== STRIP1 – Striatin interacting protein 1 in Gallus gallus [A0A1D5PKP4] ==

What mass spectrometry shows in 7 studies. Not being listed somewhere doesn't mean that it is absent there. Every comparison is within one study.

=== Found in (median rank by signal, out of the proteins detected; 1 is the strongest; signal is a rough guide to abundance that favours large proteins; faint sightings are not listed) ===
  brain | #2800 of 6300 (1 study)
  chondrogenic micromass culture | #3300 of 5900 (1 study)
  DT40 cells | #3100 of 5100 (2 studies, 2800 to 3400)
  midbrain | #3400 of 5800 (1 study)
  liver | #3300 of 5300 (1 study)

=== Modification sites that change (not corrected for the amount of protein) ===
  S314 phosphorylation (A0A3Q3AZC4): 4 h incubation at 37.8 °C vs diapause [chicken embryos (blastoderm)]: 1.3-fold lower (n=3)